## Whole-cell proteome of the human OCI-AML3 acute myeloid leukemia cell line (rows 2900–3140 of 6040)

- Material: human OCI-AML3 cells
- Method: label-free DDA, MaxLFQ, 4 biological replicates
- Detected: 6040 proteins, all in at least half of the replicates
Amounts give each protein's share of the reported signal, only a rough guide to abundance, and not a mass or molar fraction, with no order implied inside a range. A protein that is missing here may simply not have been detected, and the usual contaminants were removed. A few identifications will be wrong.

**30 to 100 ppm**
gene,accession,name
AATF,Q9NY61,Protein AATF
ACSF3,Q4G176,"Malonate--CoA ligase ACSF3, mitochondrial"
ADPRS,Q9NX46,ADP-ribosylhydrolase ARH3
AFG2A,Q8NB90,ATPase family gene 2 protein homolog A
ANKLE2,Q86XL3,Ankyrin repeat and LEM domain-containing protein 2
AP2S1,P53680,AP-2 complex subunit sigma
APBB1IP,Q7Z5R6,Amyloid beta A4 precursor protein-binding family B member 1-interacting protein
ARFGEF2,Q9Y6D5,Brefeldin A-inhibited guanine nucleotide-exchange protein 2
ARHGEF18,Q6ZSZ5,Rho guanine nucleotide exchange factor 18
ARID1B,Q8NFD5,AT-rich interactive domain-containing protein 1B
ARMC1,Q9NVT9,Armadillo repeat-containing protein 1
ASCC2,Q9H1I8,Activating signal cointegrator 1 complex subunit 2
ASF1B,Q9NVP2,Histone chaperone ASF1B
ASL,P04424,Argininosuccinate lyase
ASNS,P08243,Asparagine synthetase [glutamine-hydrolyzing]
ASPSCR1,Q9BZE9,Tether containing UBX domain for GLUT4
ASS1,P00966,Argininosuccinate synthase
ATP6V0A2,Q9Y487,V-type proton ATPase 116 kDa subunit a 2
ATRIP,Q8WXE1,ATR-interacting protein
ATRX,P46100,Transcriptional regulator ATRX
ATXN2,Q99700,Ataxin-2
AZU1,P20160,Azurocidin
BABAM2,Q9NXR7,BRISC and BRCA1-A complex member 2
BAG1,Q99933,BAG family molecular chaperone regulator 1
BAG2,O95816,BAG family molecular chaperone regulator 2
BAG5,Q9UL15,BAG family molecular chaperone regulator 5
BLM,P54132,RecQ-like DNA helicase BLM
BMI1,P35226,Polycomb complex protein BMI-1
BPNT2,Q9NX62,"Golgi-resident adenosine 3',5'-bisphosphate 3'-phosphatase"
BST1,Q10588,ADP-ribosyl cyclase/cyclic ADP-ribose hydrolase 2
C19orf53,Q9UNZ5,Leydig cell tumor 10 kDa protein homolog
CAMK1,Q14012,Calcium/calmodulin-dependent protein kinase type 1
CBR3,O75828,Carbonyl reductase [NADPH] 3
CBX4,O00257,E3 SUMO-protein ligase CBX4
CCDC43,Q96MW1,Coiled-coil domain-containing protein 43
CCDC51,Q96ER9,Mitochondrial potassium channel
CCDC9,Q9Y3X0,Coiled-coil domain-containing protein 9
CCNK,O75909,Cyclin-K
CD2BP2,O95400,CD2 antigen cytoplasmic tail-binding protein 2
CD70,P32970,CD70 antigen
CDC123,O75794,Translation initiation factor eIF2 assembly protein
CDC23,Q9UJX2,Cell division cycle protein 23 homolog
CDC27,P30260,Cell division cycle protein 27 homolog
CENPC,Q03188,Centromere protein C
CHAF1B,Q13112,Chromatin assembly factor 1 subunit B
CHMP2A,O43633,Charged multivesicular body protein 2a
CHMP4A,Q9BY43,Charged multivesicular body protein 4a
CNOT10,Q9H9A5,CCR4-NOT transcription complex subunit 10
CPM,P14384,Carboxypeptidase M
CREG1,O75629,Protein CREG1
CRYZL1,O95825,Quinone oxidoreductase-like protein 1
CSNK1D,P48730,Casein kinase I isoform delta
CST3,P01034,Cystatin-C
CTDSPL2,Q05D32,CTD small phosphatase-like protein 2
DBT,P11182,"Lipoamide acyltransferase component of branched-chain alpha-keto acid dehydrogenase complex, mitochondrial"
DCAF1,Q9Y4B6,DDB1- and CUL4-associated factor 1
DERA,Q9Y315,Deoxyribose-phosphate aldolase
DHPS,P49366,Deoxyhypusine synthase
DIP2B,Q9P265,Disco-interacting protein 2 homolog B
DMAC1,Q96GE9,Distal membrane-arm assembly complex protein 1
DNAJB12,Q9NXW2,DnaJ homolog subfamily B member 12
DNAJC21,Q5F1R6,DnaJ homolog subfamily C member 21
DOCK11,Q5JSL3,Dedicator of cytokinesis protein 11
DYNC2H1,Q8NCM8,Cytoplasmic dynein 2 heavy chain 1
EIPR1,Q53HC9,EARP and GARP complex-interacting protein 1
EMC8,O43402,ER membrane protein complex subunit 8
EP400,Q96L91,E1A-binding protein p400
EPB41L3,Q9Y2J2,Band 4.1-like protein 3
EPN1,Q9Y6I3,Epsin-1
EXOSC2,Q13868,Exosome complex component RRP4
EXOSC5,Q9NQT4,Exosome complex component RRP46
EZH2,Q15910,Histone-lysine N-methyltransferase EZH2
FADS1,O60427,Acyl-CoA (8-3)-desaturase
FANCD2,Q9BXW9,Fanconi anemia group D2 protein
FHOD1,Q9Y613,FH1/FH2 domain-containing protein 1
FKBP9,O95302,Peptidyl-prolyl cis-trans isomerase FKBP9
FLAD1,Q8NFF5,FAD synthase
FLYWCH2,Q96CP2,FLYWCH family member 2
GADD45GIP1,Q8TAE8,Large ribosomal subunit protein mL64
GALNT1,Q10472,Polypeptide N-acetylgalactosaminyltransferase 1
GATD1,Q8NB37,Glutamine amidotransferase-like class 1 domain-containing protein 1
GDI1,P31150,Rab GDP dissociation inhibitor alpha
GGA1,Q9UJY5,ADP-ribosylation factor-binding protein GGA1
GGPS1,O95749,Geranylgeranyl pyrophosphate synthase
GID8,Q9NWU2,Glucose-induced degradation protein 8 homolog
GLIPR2,Q9H4G4,Golgi-associated plant pathogenesis-related protein 1
GLRX5,Q86SX6,"Glutaredoxin-related protein 5, mitochondrial"
GM2A,P17900,Ganglioside GM2 activator
H6PD,O95479,GDH/6PGL endoplasmic bifunctional protein
HEATR5B,Q9P2D3,HEAT repeat-containing protein 5B
HIKESHI,Q53FT3,Protein Hikeshi
HLA-C,P10321,"HLA class I histocompatibility antigen, C alpha chain"
IAH1,Q2TAA2,Isoamyl acetate-hydrolyzing esterase 1 homolog
IDH3G,P51553,"Isocitrate dehydrogenase [NAD] subunit gamma, mitochondrial"
IGBP1,P78318,Immunoglobulin-binding protein 1
INCENP,Q9NQS7,Inner centromere protein
INTS4,Q96HW7,Integrator complex subunit 4
INTS5,Q6P9B9,Integrator complex subunit 5
IPO8,O15397,Importin-8
IRAK3,Q9Y616,Interleukin-1 receptor-associated kinase 3
IRF5,Q13568,Interferon regulatory factor 5
IST1,P53990,IST1 homolog
ITCH,Q96J02,E3 ubiquitin-protein ligase Itchy homolog
ITGA6,P23229,Integrin alpha-6
IVNS1ABP,Q9Y6Y0,Influenza virus NS1A-binding protein
KIF22,Q14807,Kinesin-like protein KIF22
KRAS,P01116,GTPase KRas
LEMD3,Q9Y2U8,Inner nuclear membrane protein Man1
LGALS3,P17931,Galectin-3
LIN7C,Q9NUP9,Protein lin-7 homolog C
LRRFIP2,Q9Y608,Leucine-rich repeat flightless-interacting protein 2
LSM12,Q3MHD2,Protein LSM12
LSM7,Q9UK45,U6 snRNA-associated Sm-like protein LSm7
LYPLAL1,Q5VWZ2,Lysophospholipase-like protein 1
MAP4K4,O95819,Mitogen-activated protein kinase kinase kinase kinase 4
MARK2,Q7KZI7,Serine/threonine-protein kinase MARK2
MCEMP1,Q8IX19,Mast cell-expressed membrane protein 1
MED1,Q15648,Mediator of RNA polymerase II transcription subunit 1
MEFV,O15553,Pyrin
METTL1,Q9UBP6,tRNA (guanine-N(7)-)-methyltransferase
MICU1,Q9BPX6,"Calcium uptake protein 1, mitochondrial"
MLH1,P40692,DNA mismatch repair protein Mlh1
MLKL,Q8NB16,Mixed lineage kinase domain-like protein
MRI1,Q9BV20,Methylthioribose-1-phosphate isomerase
MRPL41,Q8IXM3,Large ribosomal subunit protein mL41
MRPS25,P82663,Small ribosomal subunit protein mS25
MRPS31,Q92665,Small ribosomal subunit protein mS31
MTM1,Q13496,Myotubularin
MTRR,Q9UBK8,Methionine synthase reductase
MYO5A,Q9Y4I1,Unconventional myosin-Va
NARS2,Q96I59,Asparaginyl-tRNA synthetase
NCAPG2,Q86XI2,Condensin-2 complex subunit G2
NCOR2,Q9Y618,Nuclear receptor corepressor 2
NDRG3,Q9UGV2,Protein NDRG3
NDUFB6,O95139,NADH dehydrogenase [ubiquinone] 1 beta subcomplex subunit 6
NECAP2,Q9NVZ3,Adaptin ear-binding coat-associated protein 2
NIPSNAP3A,Q9UFN0,Protein NipSnap homolog 3A
NIT1,Q86X76,Deaminated glutathione amidase
NLE1,Q9NVX2,Notchless protein homolog 1
NOL8,Q76FK4,Nucleolar protein 8
NOM1,Q5C9Z4,Nucleolar MIF4G domain-containing protein 1
NT5DC1,Q5TFE4,5'-nucleotidase domain-containing protein 1
NUDCD3,Q8IVD9,NudC domain-containing protein 3
NUDT4,Q9NZJ9,Diphosphoinositol polyphosphate phosphohydrolase 2
OTUD6B,Q8N6M0,Deubiquitinase OTUD6B
PAXX,Q9BUH6,Protein PAXX
PBDC1,Q9BVG4,Protein PBDC1
PDLIM5,Q96HC4,PDZ and LIM domain protein 5
PDP1,Q9P0J1,"[Pyruvate dehydrogenase [acetyl-transferring]]-phosphatase 1, mitochondrial"
PELO,Q9BRX2,Protein pelota homolog
PFDN4,Q9NQP4,Prefoldin subunit 4
PGGT1B,P53609,Geranylgeranyl transferase type-1 subunit beta
PHKB,Q93100,Phosphorylase b kinase regulatory subunit beta
PIH1D1,Q9NWS0,PIH1 domain-containing protein 1
PLCG1,P19174,"1-phosphatidylinositol 4,5-bisphosphate phosphodiesterase gamma-1"
PNO1,Q9NRX1,RNA-binding protein PNO1
POLR1E,Q9GZS1,DNA-directed RNA polymerase I subunit RPA49
POLR2I,P36954,DNA-directed RNA polymerase II subunit RPB9
POLR3A,O14802,DNA-directed RNA polymerase III subunit RPC1
PPCS,Q9HAB8,Phosphopantothenate--cysteine ligase
PPHLN1,Q8NEY8,Periphilin-1
PPIL3,Q9H2H8,Peptidyl-prolyl cis-trans isomerase-like 3
PPIL4,Q8WUA2,Peptidyl-prolyl cis-trans isomerase-like 4
PPME1,Q9Y570,Protein phosphatase methylesterase 1
PPP1R14B,Q96C90,Protein phosphatase 1 regulatory subunit 14B
PQBP1,O60828,Polyglutamine-binding protein 1
PRAF2,O60831,PRA1 family protein 2
PRKACA,P17612,cAMP-dependent protein kinase catalytic subunit alpha
PRKAG1,P54619,5'-AMP-activated protein kinase subunit gamma-1
PRMT3,O60678,Protein arginine N-methyltransferase 3
PSPH,P78330,Phosphoserine phosphatase
PTPN2,P17706,Tyrosine-protein phosphatase non-receptor type 2
PUM2,Q8TB72,Pumilio homolog 2
RAF1,P04049,RAF proto-oncogene serine/threonine-protein kinase
RALGAPA2,Q2PPJ7,Ral GTPase-activating protein subunit alpha-2
RBBP5,Q15291,Retinoblastoma-binding protein 5
RBM42,Q9BTD8,RNA-binding protein 42
REPIN1,Q9BWE0,DNA-binding protein REPIN1
RETSAT,Q6NUM9,"All-trans-retinol 13,14-reductase"
RIDA,P52758,2-iminobutanoate/2-iminopropanoate deaminase
RIMOC1,A6NDU8,RAB7A-interacting MON1-CCZ1 complex subunit 1
RIOK1,Q9BRS2,Serine/threonine-protein kinase RIO1
RNF126,Q9BV68,E3 ubiquitin-protein ligase RNF126
RPP30,P78346,Ribonuclease P protein subunit p30
RPRD1A,Q96P16,Regulation of nuclear pre-mRNA domain-containing protein 1A
RPUSD2,Q8IZ73,Pseudouridylate synthase RPUSD2
RREB1,Q92766,Ras-responsive element-binding protein 1
SAP130,Q9H0E3,Histone deacetylase complex subunit SAP130
SAR1B,Q9Y6B6,Small COPII coat GTPase SAR1B
SBNO1,A3KN83,Protein strawberry notch homolog 1
SCLY,Q96I15,Selenocysteine lyase
SCO2,O43819,"Protein SCO2 homolog, mitochondrial"
SEC24B,O95487,Protein transport protein Sec24B
SEC62,Q99442,Translocation protein SEC62
SH3GLB2,Q9NR46,Endophilin-B2
SLC2A1,P11166,"Solute carrier family 2, facilitated glucose transporter member 1"
SLC7A5,Q01650,Large neutral amino acids transporter small subunit 1
SMC5,Q8IY18,Structural maintenance of chromosomes protein 5
SNAPIN,O95295,SNARE-associated protein Snapin
SNX12,Q9UMY4,Sorting nexin-12
SNX17,Q15036,Sorting nexin-17
SQSTM1,Q13501,Sequestosome-1
SRA1,Q9HD15,Steroid receptor RNA activator 1
SRC,P12931,Proto-oncogene tyrosine-protein kinase Src
STK24,Q9Y6E0,Serine/threonine-protein kinase 24
SURF6,O75683,Surfeit locus protein 6
TBC1D23,Q9NUY8,TBC1 domain family member 23
TBK1,Q9UHD2,Serine/threonine-protein kinase TBK1
TERF2,Q15554,Telomeric repeat-binding factor 2
THUMPD3,Q9BV44,tRNA (guanine(6)-N(2))-methyltransferase THUMP3
TIMM10,P62072,Mitochondrial import inner membrane translocase subunit Tim10
TIMM8A,O60220,Mitochondrial import inner membrane translocase subunit Tim8 A
TLE3,Q04726,Transducin-like enhancer protein 3
TMA16,Q96EY4,Translation machinery-associated protein 16
TMED3,Q9Y3Q3,Transmembrane emp24 domain-containing protein 3
TMED5,Q9Y3A6,Transmembrane emp24 domain-containing protein 5
TP53RK,Q96S44,EKC/KEOPS complex subunit TP53RK
TRAF2,Q12933,TNF receptor-associated factor 2
TRIM21,P19474,E3 ubiquitin-protein ligase TRIM21
TRIM56,Q9BRZ2,E3 ubiquitin-protein ligase TRIM56
TRMT1,Q9NXH9,tRNA (guanine(26)-N(2))-dimethyltransferase
TTC27,Q6P3X3,Tetratricopeptide repeat protein 27
TTF2,Q9UNY4,Transcription termination factor 2
TUBB4A,P04350,Tubulin beta-4A chain
UBE2S,Q16763,Ubiquitin-conjugating enzyme E2 S
UBLCP1,Q8WVY7,Ubiquitin-like domain-containing CTD phosphatase 1
UBXN4,Q92575,UBX domain-containing protein 4
UFM1,P61960,Ubiquitin-fold modifier 1
UQCR10,Q9UDW1,Cytochrome b-c1 complex subunit 9
URB2,Q14146,Unhealthy ribosome biogenesis protein 2 homolog
UTP3,Q9NQZ2,Something about silencing protein 10
VPS45,Q9NRW7,Vacuolar protein sorting-associated protein 45
WAS,P42768,Actin nucleation-promoting factor WAS
WDR44,Q5JSH3,WD repeat-containing protein 44
XPO6,Q96QU8,Exportin-6
XRN1,Q8IZH2,5'-3' exoribonuclease 1
ZC3H13,Q5T200,Zinc finger CCCH domain-containing protein 13
ZFAND1,Q8TCF1,AN1-type zinc finger protein 1
ZNF148,Q9UQR1,Zinc finger protein 148
ZNF451,Q9Y4E5,E3 SUMO-protein ligase ZNF451
ZNG1B,Q8IUF1,Zinc-regulated GTPase metalloprotein activator 1B